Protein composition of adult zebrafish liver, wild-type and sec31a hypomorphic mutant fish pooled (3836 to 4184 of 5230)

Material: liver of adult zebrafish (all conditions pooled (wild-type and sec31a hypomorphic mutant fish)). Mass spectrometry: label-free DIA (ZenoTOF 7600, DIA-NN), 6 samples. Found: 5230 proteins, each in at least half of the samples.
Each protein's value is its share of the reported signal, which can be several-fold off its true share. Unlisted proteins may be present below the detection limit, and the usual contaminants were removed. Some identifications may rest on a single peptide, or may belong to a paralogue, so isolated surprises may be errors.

rank,symbol,name,amount (ppm),detected in
3836,eny2,Transcription and mRNA export factor ENY2,16,6/6
3837,cops7a,COP9 constitutive photomorphogenic homolog subunit 7A,16,6/6
3838,acot13,Acyl-coenzyme A thioesterase 13,16,6/6
3839,reps1,RalBP1-associated Eps domain-containing protein 1 isoform X1,16,6/6
3840,LOC100148751,Uncharacterized protein isoform X1,16,5/6
3841,ada,Adenosine deaminase,16,6/6
3842,LOC110437886,,16,5/6
3843,tnfrsfa,"Tumor necrosis factor receptor superfamily, member a precursor",16,6/6
3844,si:dkey-76k16.6,Glycine N-acyltransferase-like protein,16,6/6
3845,matr3l1.1,Matrin 3-like 1.1 isoform X1,16,6/6
3846,nmnat3,Nicotinamide-nucleotide adenylyltransferase,16,6/6
3847,ash2l,Set1/Ash2 histone methyltransferase complex subunit ASH2,16,5/6
3848,retreg2,Reticulophagy regulator 2 isoform X1,16,5/6
3849,rnf114,E3 ubiquitin-protein ligase RNF114,16,6/6
3850,cb366,Golgi resident protein GCP60,16,6/6
3851,tsc22d3,TSC22 domain family protein 3,16,6/6
3852,selenow,Selenoprotein W,16,5/6
3853,Ppp2ca,,16,6/6
3854,rabgap1l,,16,6/6
3855,dohh,Deoxyhypusine hydroxylase,16,6/6
3856,rpap3,RNA polymerase II-associated protein 3,16,6/6
3857,cnpy4,Protein canopy 4,16,6/6
3858,nat8,Probable N-acetyltransferase camello,16,4/6
3859,hspa12a,Heat shock 70 kDa protein 12A,16,6/6
3860,si:ch73-359m17.2,Uncharacterized protein isoform X1,16,6/6
3861,prkci,Protein kinase C iota type,16,6/6
3862,man1a1,"alpha-1,2-Mannosidase",16,6/6
3863,rac1l,,16,3/6
3864,ythdc1,YTH domain-containing family protein,16,6/6
3865,vps41,Vacuolar protein sorting-associated protein 41 homolog,16,5/6
3866,wu:fu71h07,Uncharacterized protein LOC570464 precursor,16,4/6
3867,tafazzin,Tafazzin,16,6/6
3868,elmo3,Engulfment and cell motility protein 3 isoform X1,16,6/6
3869,dnaja2b,DnaJ homolog subfamily A member 2,16,5/6
3870,znf1035,Zinc finger protein 1035,16,6/6
3871,cyth3b,Cytohesin 1a,16,5/6
3872,pnpla8,Calcium-independent phospholipase A2-gamma isoform X1,16,6/6
3873,clptm1l,Lipid scramblase CLPTM1L,16,6/6
3874,mrpl21,Large ribosomal subunit protein bL21m,16,6/6
3875,ctrb.1,chymotrypsin,16,6/6
3876,cc2d1b,Coiled-coil and C2 domain-containing protein 1B,16,6/6
3877,acaca,,16,5/6
3878,tapt1,Transmembrane anterior posterior transformation protein 1 homolog,16,6/6
3879,rps19bp1,Active regulator of SIRT1,16,6/6
3880,mrgbp,MRG/MORF4L-binding protein,16,6/6
3881,git1,ARF GTPase-activating protein GIT1 isoform X1,16,6/6
3882,f5,ferroxidase,16,6/6
3883,cbln11,Cerebellin 11,16,6/6
3884,tbc1d15,TBC1 domain family member 15,16,6/6
3885,dennd4c,DENN domain-containing protein 4C isoform X2,16,6/6
3886,thumpd3,THUMP domain-containing protein 3,16,6/6
3887,csnk1g1,Casein kinase I isoform gamma-1,16,6/6
3888,tpd52l1,Tumor protein D53 isoform X6,16,6/6
3889,nudcd3,NudC domain-containing protein 3,16,6/6
3890,fam98b,"Family with sequence similarity 98, member B",16,6/6
3891,vti1a,Vesicle transport through interaction with t-SNAREs homolog 1A isoform X3,16,6/6
3892,csde1,Cold shock domain-containing protein E1,16,6/6
3893,Hnrpc,Heterogeneous nuclear ribonucleoproteins C1/C2 isoform X2,16,6/6
3894,rbm15,RNA-binding protein 15,16,6/6
3895,exosc3,Exosome complex component RRP40,16,6/6
3896,tbl1xr1a,F-box-like/WD repeat-containing protein TBL1XR1a isoform X1,16,4/6
3897,mmgt1,ER membrane protein complex subunit 5,16,6/6
3898,mettl14,N(6)-adenosine-methyltransferase non-catalytic subunit METTL14,16,6/6
3899,timm23,Mitochondrial import inner membrane translocase subunit Tim23,16,5/6
3900,mapk13,mitogen-activated protein kinase,16,6/6
3901,sc:d0175,Sc:d0175,16,6/6
3902,parvaa,Actopaxin,16,6/6
3903,dag,,16,5/6
3904,uros,Uroporphyrinogen-III synthase,16,6/6
3905,usp4,Ubiquitin carboxyl-terminal hydrolase 4,16,6/6
3906,pip4k2aa,Phosphatidylinositol 5-phosphate 4-kinase type-2 alpha,15,6/6
3907,nfasca,Neural cell adhesion molecule L1,15,6/6
3908,si:dkey-172m14.1,Uncharacterized protein LOC567451,15,6/6
3909,gfm2,"Ribosome-releasing factor 2, mitochondrial",15,6/6
3910,bckdhbl,"Branched chain keto acid dehydrogenase E1 subunit beta,-like",15,6/6
3911,DKEY-174I19.3-001,dihydrofolate reductase,15,6/6
3912,hp,,15,5/6
3913,vac14,Protein VAC14 homolog,15,6/6
3914,alox5b.3,"Arachidonate 5-lipoxygenase b, tandem duplicate 3",15,3/6
3915,ccndbp1,Cyclin-D1-binding protein 1 homolog,15,6/6
3916,eif1b,Eukaryotic Translation initiation factor 1B,15,6/6
3917,ywhaq,,15,6/6
3918,u2af2b,Splicing factor U2AF subunit,15,6/6
3919,oxr1a,Oxidation resistance protein 1,15,6/6
3920,elac2,Zinc phosphodiesterase ELAC protein 2,15,6/6
3921,ptprc,,15,6/6
3922,ywhag1,14-3-3 protein gamma-1,15,6/6
3923,apoa4b.2,"Apolipoprotein A-IV b, tandem duplicate 2",15,6/6
3924,esrp2,Epithelial splicing regulatory protein 2,15,6/6
3925,actr10,Actin-related protein 10,15,6/6
3926,cers2a,Ceramide synthase 2a,15,5/6
3927,ttc1,Tetratricopeptide repeat protein 1,15,6/6
3928,acsl5,Long-chain-fatty-acid--CoA ligase,15,5/6
3929,ncor2,Nuclear receptor corepressor 2,15,6/6
3930,gpatch1,G patch domain-containing 1,15,6/6
3931,cnot6,,15,6/6
3932,ncbp2,Nuclear cap-binding protein subunit 2,15,4/6
3933,poglut3,Protein O-glucosyltransferase 3,15,6/6
3934,ptpn3,protein-tyrosine-phosphatase,15,6/6
3935,chmp1b,Charged multivesicular body protein 1b,15,5/6
3936,uba3,NEDD8-activating enzyme E1 catalytic subunit,15,6/6
3937,smap,Small acidic protein,15,6/6
3938,golga7,Golgin subfamily A member 7,15,4/6
3939,si:ch211-207d6.2,Sickle tail protein homolog isoform X2,15,6/6
3940,osbpl11,Oxysterol-binding protein,15,6/6
3941,rab14l,Ras-related protein Rab-14,15,6/6
3942,rbfa,Ribosome-binding factor A,15,6/6
3943,ttc27,Tetratricopeptide repeat protein 27,15,5/6
3944,mrpl34,Large ribosomal subunit protein bL34m,15,6/6
3945,zc3h13,Zinc finger CCCH domain-containing protein 13,15,6/6
3946,wu:fj29h11,Wu:fj29h11,15,6/6
3947,ubtf,Nucleolar transcription factor 1,15,6/6
3948,agk,"Acylglycerol kinase, mitochondrial",15,6/6
3949,armc1,Armadillo repeat-containing protein 1,15,6/6
3950,nubp1,Cytosolic Fe-S cluster assembly factor nubp1,15,6/6
3951,smarca2,Probable global transcription activator SNF2L2,15,6/6
3952,bmp2k,non-specific serine/threonine protein kinase,15,6/6
3953,gatd1,Glutamine amidotransferase-like class 1 domain-containing protein 1,15,6/6
3954,zgc:171480,"39S ribosomal protein L55, mitochondrial",15,6/6
3955,plrg1,Pleiotropic regulator 1,15,6/6
3956,ptpn23b,"Protein tyrosine phosphatase, non-receptor type 23, b",15,6/6
3957,zgc:103759,U8 snoRNA-decapping enzyme,15,6/6
3958,pafah1b1a,Lissencephaly-1 homolog A,15,6/6
3959,magi1b,"Membrane-associated guanylate kinase, WW and PDZ domain-containing protein 1",15,6/6
3960,psme3ip1,PSME3-interacting protein isoform X2,15,6/6
3961,mpc1,Mitochondrial pyruvate carrier,15,5/6
3962,tnfaip8l1,Tumor necrosis factor alpha-induced protein 8-like protein 1,15,6/6
3963,sat2b,Diamine acetyltransferase 2b isoform 1,15,6/6
3964,syf2,Pre-mRNA-splicing factor syf2,15,6/6
3965,hmgb3a,High mobility group box 3a,15,6/6
3966,pggt1b,Geranylgeranyl transferase type-1 subunit beta,15,6/6
3967,gdi1,Rab GDP dissociation inhibitor,15,6/6
3968,msi2b,RNA-binding protein Musashi homolog 2,15,6/6
3969,qdprb.1,Dihydropteridine reductase,15,6/6
3970,dtymk,Thymidylate kinase,15,6/6
3971,atp6v0a1,,15,6/6
3972,zgc:101858,Uncharacterized protein LOC449555,15,6/6
3973,letmd1,LETM1 domain-containing protein 1 isoform X1,15,6/6
3974,gbf1,Golgi-specific brefeldin A-resistance guanine nucleotide exchange factor 1,15,6/6
3975,aida,"Axin interactor, dorsalization-associated protein",15,6/6
3976,scrn2,Secernin-2,15,6/6
3977,ppdpfb,Pancreatic progenitor cell differentiation and proliferation factor B,15,6/6
3978,ublcp1,Ubiquitin-like domain-containing CTD phosphatase 1,15,6/6
3979,ddx10,ATP-dependent RNA helicase,15,6/6
3980,zc3hc1,"Zinc finger, C3HC-type containing 1",15,6/6
3981,psen1,Presenilin-1,15,5/6
3982,xpo7,Exportin-7 isoform X1,15,6/6
3983,mrpl10,Large ribosomal subunit protein uL10m,15,6/6
3984,hspbp1,Hsp70-binding protein 1,15,6/6
3985,ebp,"3-beta-hydroxysteroid-Delta(8), Delta(7)-isomerase",15,3/6
3986,rnf14,E3 ubiquitin-protein ligase RNF14,15,6/6
3987,hexb,Beta-hexosaminidase,15,6/6
3988,Cul1,,15,6/6
3989,tlcd4b,TLC domain-containing protein 4-B,15,6/6
3990,stk16,non-specific serine/threonine protein kinase,15,6/6
3991,derl2,Derlin,15,6/6
3992,fdft1,Squalene synthase,15,4/6
3993,cnot2,CCR4-NOT transcription complex subunit 2,15,6/6
3994,cyp27a1.4,Cytochrome P450 27A1.4,15,6/6
3995,nop16,Nucleolar protein 16,15,6/6
3996,lrrc1,Leucine-rich repeat-containing protein 1,15,6/6
3997,aamdc,Mth938 domain-containing protein,15,6/6
3998,rock2b,Rho-associated protein kinase,15,6/6
3999,ubxn1,,15,6/6
4000,nif3l1,NIF3-like protein 1,15,6/6
4001,zng1,Zinc-regulated GTPase metalloprotein activator 1,15,6/6
4002,bco2l,"Beta-carotene 15, 15-dioxygenase 2, like",14,6/6
4003,ttc9c,Tetratricopeptide repeat domain 9C,14,6/6
4004,art4,NAD(P)(+)--arginine ADP-ribosyltransferase,14,4/6
4005,hcfc1a,Host cell factor 1,14,6/6
4006,epn3a,Epsin 3a,14,5/6
4007,dlgap4a,,14,4/6
4008,otud6b,Deubiquitinase OTUD6B,14,6/6
4009,ghdc,GH3 domain-containing,14,6/6
4010,yju2,Splicing factor YJU2,14,6/6
4011,si:ch211-195b21.5,,14,6/6
4012,cpeb4,Cytoplasmic polyadenylation element-binding protein 4,14,6/6
4013,mtm1,Myotubularin,14,6/6
4014,tnfrsf21,Tnfrsf21 protein,14,6/6
4015,hnrnph1l,"Heterogeneous nuclear ribonucleoprotein H1,-like",14,6/6
4016,si:ch211-236d3.4,Actin-associated protein FAM107A,14,6/6
4017,polr3f,DNA-directed RNA polymerase III subunit RPC6,14,6/6
4018,bloc1s3,Biogenesis of lysosome-related organelles complex 1 subunit 3,14,6/6
4019,ada2a,Adenosine deaminase 2-A,14,6/6
4020,pof1b,POF1B actin binding protein,14,6/6
4021,slc7a3a,Solute carrier family 7 member 3a,14,4/6
4022,msto1,Protein misato homolog 1,14,6/6
4023,elp3,Elongator complex protein 3,14,6/6
4024,exosc5,Exosome complex component RRP46,14,5/6
4025,cdk11b,cyclin-dependent kinase,14,6/6
4026,shoc2,Leucine-rich repeat protein SHOC-2,14,6/6
4027,nrf1,Nuclear respiratory factor 1,14,6/6
4028,prkcdb,Protein kinase C delta type,14,6/6
4029,dek,Protein DEK,14,6/6
4030,eloa,Elongin-A,14,6/6
4031,atp7b,Copper-transporting ATPase 2,14,6/6
4032,stard4,StAR-related lipid transfer protein 4,14,6/6
4033,thumpd1,THUMP domain-containing protein 1,14,6/6
4034,si:ch211-202f5.3,Si:ch211-202f5.3,14,6/6
4035,rab11fip3,Rab11 family-interacting protein 3,14,6/6
4036,mrpl44,Large ribosomal subunit protein mL44,14,6/6
4037,rabl3,Rab-like protein 3,14,6/6
4038,ylpm1,YLP motif-containing protein 1,14,6/6
4039,pgpep1,Pyroglutamyl-peptidase I,14,5/6
4040,cdc34b,E2 ubiquitin-conjugating enzyme,14,6/6
4041,map4k2,Mitogen-activated protein kinase kinase kinase kinase,14,5/6
4042,ergic3,Endoplasmic reticulum-Golgi intermediate compartment protein 3,14,6/6
4043,rab11fip1b,Uncharacterized protein rab11fip1b isoform X1,14,6/6
4044,exd2,Exonuclease 3'-5' domain-containing protein 2,14,6/6
4045,cpda,Carboxypeptidase D,14,6/6
4046,exosc4,Exosome complex component RRP41,14,3/6
4047,si:ch73-390b10.2,Golgi pH regulator,14,6/6
4048,ubl7b,Ubiquitin-like protein 7,14,6/6
4049,csnk2a2b,non-specific serine/threonine protein kinase,14,6/6
4050,nid1a,Nidogen 1a,14,5/6
4051,scyl2,Novel protein,14,6/6
4052,mindy1,Ubiquitin carboxyl-terminal hydrolase MINDY-1,14,6/6
4053,mios,GATOR2 complex protein MIOS,14,6/6
4054,prpf18,Pre-mRNA-splicing factor 18,14,6/6
4055,fth1b,Ferritin,14,4/6
4056,nfia,Nuclear factor 1,14,5/6
4057,snx9a,Sorting nexin,14,6/6
4058,cyp2j20,Cytochrome P450 2J5 isoform X1,14,6/6
4059,cwc27,Spliceosome-associated protein CWC27 homolog,14,6/6
4060,LOC100333618,,14,6/6
4061,LOC101886687,,14,6/6
4062,cdc42ep4b,CDC42 effector protein (Rho GTPase-binding) 4b,14,6/6
4063,dbn1,,14,6/6
4064,nudt22,Nudix (nucleoside diphosphate-linked moiety X)-type motif 22,14,6/6
4065,clptm1,Putative lipid scramblase CLPTM1,14,6/6
4066,epb41l5,Band 4.1-like protein 5,14,6/6
4067,dda1,DET1- and DDB1-associated protein 1,14,6/6
4068,lrsam1,E3 ubiquitin-protein ligase LRSAM1,14,6/6
4069,sh3gl2b,,14,5/6
4070,ppp2r2aa,Serine/threonine-protein phosphatase 2A 55 kDa regulatory subunit B,14,6/6
4071,sco1,"Protein SCO1 homolog, mitochondrial",14,4/6
4072,gatc,"Glutamyl-tRNA(Gln) amidotransferase subunit C, mitochondrial",14,6/6
4073,ttc19,"Tetratricopeptide repeat protein 19, mitochondrial",14,6/6
4074,cog3,Conserved oligomeric Golgi complex subunit 3,14,6/6
4075,syap1,Synapse-associated protein 1,14,6/6
4076,ppp4r2b,Serine/threonine-protein phosphatase 4 regulatory subunit 2-B,14,6/6
4077,rbm14a,RNA-binding motif protein 14a,14,6/6
4078,ago3a,Protein argonaute-3,14,6/6
4079,gtpbp8,GTP-binding protein 8,14,6/6
4080,pycr1,,14,6/6
4081,si:dkey-204f11.64,Guanine nucleotide-binding protein subunit gamma,14,4/6
4082,zgc:162608,Uncharacterized protein isoform X1,14,6/6
4083,mtpap,Mitochondrial poly(A) polymerase,14,6/6
4084,rab22a,"RAB22A, member RAS oncogene family",14,6/6
4085,zfr,Zinc finger RNA-binding protein,14,6/6
4086,ubxn7,UBX domain-containing protein 7,14,6/6
4087,fnbp1l,Formin-binding protein 1-like,14,6/6
4088,wdr70,,14,6/6
4089,itsn2b,Intersectin-2b isoform X1,14,6/6
4090,sdr16c5a,"Short chain dehydrogenase/reductase family 16C, member 5a",14,6/6
4091,scrib,,14,3/6
4092,scaf4a,SR-related CTD-associated factor 4a,14,6/6
4093,thada,Thyroid adenoma-associated protein,14,6/6
4094,trub1,Pseudouridylate synthase TRUB1,14,6/6
4095,gba2,Non-lysosomal glucosylceramidase,14,6/6
4096,tbl3,Transducin beta-like protein 3,14,6/6
4097,trmt6,tRNA (adenine(58)-N(1))-methyltransferase non-catalytic subunit TRM6,14,6/6
4098,ccdc86,Coiled-coil domain-containing protein 86,14,6/6
4099,cnpy2,Canopy 2,14,5/6
4100,lig4,DNA ligase,14,6/6
4101,si:ch211-51h9.6,Synaptic plasticity regulator PANTS,14,6/6
4102,irak4,Interleukin-1 receptor-associated kinase 4,14,6/6
4103,tsku,Tsukushi,14,5/6
4104,nt5dc1,5'-nucleotidase domain-containing protein 1,14,5/6
4105,crp2,Pentraxin family member,14,5/6
4106,arpc1b,Actin-related protein 2/3 complex subunit,14,5/6
4107,golph3a,Golgi phosphoprotein 3,13,6/6
4108,nt5dc3,5'-nucleotidase domain-containing 3,13,6/6
4109,epb41l3b,Band 4.1-like protein 3b,13,6/6
4110,rap2b,small monomeric GTPase,13,6/6
4111,bxdc1,,13,6/6
4112,tlr3,Toll-like receptor 3,13,6/6
4113,tmem209,Transmembrane protein 209,13,6/6
4114,klhdc4,Kelch domain-containing 4,13,4/6
4115,dnajb6a,DnaJ homolog subfamily B member 6a isoform X2,13,6/6
4116,ldlra,Low density lipoprotein receptor a,13,5/6
4117,dync1i2b,"Dynein, cytoplasmic 1, intermediate chain 2b",13,6/6
4118,rnmtl1b,"rRNA methyltransferase 3B, mitochondrial",13,5/6
4119,chtopa,Chromatin target of PRMT1a isoform X1,13,6/6
4120,aup1,Lipid droplet-regulating VLDL assembly factor AUP1,13,6/6
4121,tmem160,Transmembrane protein 160,13,6/6
4122,postnb,Periostin,13,6/6
4123,itga5,Integrin alpha-5 precursor,13,6/6
4124,nelfa,Negative elongation factor A,13,5/6
4125,nle1,Notchless protein homolog 1,13,6/6
4126,P5436,UPF0696 protein C11orf68 homolog,13,6/6
4127,rip1,,13,6/6
4128,emsy,BRCA2-interacting transcriptional repressor EMSY,13,5/6
4129,ifi44d,Interferon-induced protein 44,13,3/6
4130,atp6v0ca,V-type proton ATPase proteolipid subunit,13,5/6
4131,dhx16,Pre-mRNA-splicing factor ATP-dependent RNA helicase DHX16,13,6/6
4132,si:ch211-13c6.2,Si:ch211-13c6.2,13,6/6
4133,si:ch211-203d1.3,Protein phosphatase Slingshot homolog 1,13,6/6
4134,drap1,Dr1-associated corepressor,13,6/6
4135,lancl1,Glutathione S-transferase LANCL1,13,6/6
4136,ifih1,RNA helicase,13,6/6
4137,dynll2b,Dynein light chain,13,6/6
4138,tex30,Testis-expressed 30,13,5/6
4139,rbm5,RNA-binding protein 5,13,6/6
4140,tradd,Tumor necrosis factor receptor type 1-associated DEATH domain protein,13,6/6
4141,sdhaf3,"Succinate dehydrogenase assembly factor 3, mitochondrial",13,6/6
4142,rngtt,mRNA-capping enzyme,13,6/6
4143,ngly1,Peptide-N(4)-(N-acetyl-beta-glucosaminyl)asparagine amidase,13,6/6
4144,f7i,Coagulation factor VIIi,13,6/6
4145,pygmb,"Alpha-1,4 glucan phosphorylase",13,6/6
4146,emilin1b,Elastin microfibril interfacer 1b,13,6/6
4147,nvl,Nuclear VCP-like,13,5/6
4148,mdn1,Midasin,13,6/6
4149,pdpk1a,3-phosphoinositide-dependent protein kinase 1,13,6/6
4150,ssuh2,Protein SSUH2 homolog,13,6/6
4151,arhgap17b,Rho GTPase-activating protein 17,13,6/6
4152,vps13c,Intermembrane lipid transfer protein VPS13C isoform X1,13,6/6
4153,ripor1,Rho family-interacting cell polarization regulator 1 isoform X4,13,6/6
4154,tbk1,Serine/threonine-protein kinase TBK1,13,6/6
4155,eef1a1l3,Elongation factor 1-alpha,13,4/6
4156,tmppe,Transmembrane protein with metallophosphoesterase domain,13,3/6
4157,gnao1a,Guanine nucleotide-binding protein G(o) subunit alpha,13,6/6
4158,wipf2a,"WAS/WASL-interacting protein family, member 2a",13,6/6
4159,sms,Spermine synthase,13,6/6
4160,rnf2,E3 ubiquitin-protein ligase RING2,13,6/6
4161,alg1,Chitobiosyldiphosphodolichol beta-mannosyltransferase,13,6/6
4162,si:ch1073-335m2.2,Msx2-interacting protein,13,6/6
4163,mgst1.1,Microsomal glutathione S-transferase 1,13,5/6
4164,bud23,18S rRNA (guanine-N(7))-methyltransferase,13,6/6
4165,ecd,Ecdysoneless homolog (Drosophila),13,5/6
4166,man2c1,Alpha-mannosidase 2C1,13,6/6
4167,si:ch211-198a12.6,Si:ch211-198a12.6,13,6/6
4168,lctlb,Cytosolic beta-glucosidase,13,5/6
4169,wtap,Pre-mRNA-splicing regulator WTAP,13,6/6
4170,papss1,3'-phosphoadenosine 5'-phosphosulfate synthase 1,13,6/6
4171,sqstm1,Protein ref(2)P,13,6/6
4172,pard3aa,,13,5/6
4173,nmd3,60S ribosomal export protein NMD3,13,6/6
4174,diaph2,Protein diaphanous homolog 2,13,6/6
4175,sec24b,"SEC24 homolog B, COPII coat complex component",13,6/6
4176,si:ch211-147g22.5,Aminopeptidase,13,6/6
4177,tgfbr2l,TGF-beta receptor type-2,13,6/6
4178,cherp,SR-related CTD associated factor 6,13,6/6
4179,exoc1,Exocyst complex component 1,13,6/6
4180,sacs2,Sacsin,13,3/6
4181,hnrnph1,Heterogeneous nuclear ribonucleoprotein H isoform X1,13,6/6
4182,capn7,Calpain-7,13,6/6
4183,cfh,Complement factor H,13,6/6
4184,lamtor3,Ragulator complex protein LAMTOR3,13,6/6